== FUT4 (Alpha-(1,3)-fucosyltransferase 4) in Homo sapiens ==

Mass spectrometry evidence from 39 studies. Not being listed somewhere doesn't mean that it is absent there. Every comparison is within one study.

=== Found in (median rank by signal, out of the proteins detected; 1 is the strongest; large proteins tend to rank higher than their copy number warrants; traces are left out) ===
MEG-01 cells	rank 1900 of 7400 (1 study)
SW1463 cells	rank 2800 of 8600 (1 study)
HCT116 cells	rank 4300 of 11000 (1 study)
HT-29 cells	rank 3300 of 6400 (2 studies, 1900 to 4700)
SK-MEL-28 cells	rank 4400 of 11000 (1 study)
LS1034 cells	rank 4100 of 7900 (1 study)
GP2d cells	rank 3800 of 6700 (1 study)
COR-L24 cells	rank 4400 of 8500 (1 study)
THP-1 cells	rank 3300 of 4800 (3 studies, 2000 to 3600)
SW620 cells	rank 4000 of 6800 (1 study)
pelvis	rank 3600 of 5400 (1 study)
D283 Med cells	rank 4900 of 9600 (1 study)
MV4-11 cells	rank 4400 of 7000 (2 studies)
jejunal enteroids	rank 4300 of 6700 (1 study)
articular chondrocytes	rank 4500 of 7200 (1 study)
T-ALL cells	rank 5000 of 7500 (1 study)
MIA PaCa-2 cells	rank 5900 of 8600 (1 study)
LS180 cells	rank 7500 of 11000 (1 study)

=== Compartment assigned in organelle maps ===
plasma membrane (UniProt gives Golgi)	U2OS cells
golgi apparatus	THP-1 cells
Golgi apparatus	THP-1 cells

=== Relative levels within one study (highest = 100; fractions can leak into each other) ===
large intestine cancer cell lines 100, soft tissue cancer cell lines 11, prostate cancer cell lines 11
NOMO-1 cells 100, K562 cells 17, MOLM-16 cells 15

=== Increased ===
osteogenic induction for 14 days vs growth medium (day 0), mock control cells [human ASC/TERT1 adipose-derived mesenchymal stem cells carrying an empty vector]: quantified only in mock day 14 (n=3)
colon tumour vs non-tumour mucosa [extracellular vesicles isolated from the interstitium of human colon tissue]: 2.3× (n=10)
doxycycline-induced SPG7 E409Q vs uninduced (DMSO) [human HEK cells with inducible His-tagged SPG7]: 1.5× (n=5)
day 8 vs day 0 of neuronal differentiation [H9 human embryonic stem cells differentiating into induced neurons by NGN2 induction]: 1.6× (n=2)
day 10 vs day 0 of neuronal differentiation [H9 human embryonic stem cells differentiating into induced neurons by NGN2 induction]: 1.6× (n=2)
day 12 vs day 0 of neuronal differentiation [H9 human embryonic stem cells differentiating into induced neurons by NGN2 induction]: 1.4× (n=2)
day 17 of differentiation vs day 0 [human induced pluripotent stem cells differentiated into keratinocytes in culture]: 7.8× (n=5)
day 3 of neuronal differentiation vs undifferentiated iPSCs [human KOLF2.1J iPSCs differentiated into neurons in culture]: 2.3× (n=5)
day 7 of neuronal differentiation vs undifferentiated iPSCs [human KOLF2.1J iPSCs differentiated into neurons in culture]: 3.6× (n=5)
day 10 of neuronal differentiation vs undifferentiated iPSCs [human KOLF2.1J iPSCs differentiated into neurons in culture]: 2× (n=5)
day 14 of neuronal differentiation vs undifferentiated iPSCs [human KOLF2.1J iPSCs differentiated into neurons in culture]: 1.6× (n=5)
erdafitinib-resistant vs parental [human JMSU1 bladder cancer cells]: 1.6× (n=3)
ATP6V1E1 knockdown vs non-targeting control [lysosomes isolated by Lyso-IP from human K562 CRISPRi cells (total lysosomal extract)]: 1.8× (n=3)
SW620 vs SW480 cells [human SW620 colorectal adenocarcinoma cells vs human SW480 colorectal adenocarcinoma cells]: 1.6× (n=3)
Semliki Forest virus infection vs mock [human THP-1 cells]: quantified only in SFV infected (n=4)
DON vs untreated [human U1 promonocytic cells latently infected with HIV-1]: 1.3× (n=3)
DON plus prostratin vs untreated [human U937 promonocytic cells]: 1.4× (n=3)

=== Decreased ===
venetoclax-azacitidine resistant subline vs parental [human HL-60 acute myeloid leukemia cells]: 1.9× (n=4)
passage 0 vs day 17 of differentiation [human induced pluripotent stem cells differentiated into keratinocytes in culture]: 3.7× (n=5)
RMC-7977 (168 h) vs DMSO [human PANC-1 pancreatic cancer cells]: 2.1× (n=3)
PMA-differentiated M0 macrophages vs undifferentiated THP-1 monocytes [PMA-differentiated human THP-1 macrophages vs human THP-1 cells]: 1.8× (n=3)

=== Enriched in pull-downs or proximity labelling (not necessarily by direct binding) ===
POU5F1B-HA pull-down vs GFP control [anti-HA pull-downs from human HT29 colorectal cancer cells with doxycycline-induced transgene]: 2.2× (n=3)

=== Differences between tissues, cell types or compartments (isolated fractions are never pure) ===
nucleus vs cytosol, resting cells [Homo sapiens CD4+ T cells]: 2.2× higher (n=3)
exomeres vs extracellular vesicle pellet, 2D culture [conditioned medium of human DiFi colorectal cancer cells]: quantified only in EV pellet 2D (n=3)
supermeres vs extracellular vesicle pellet, 2D culture [conditioned medium of human DiFi colorectal cancer cells]: quantified only in EV pellet 2D (n=3)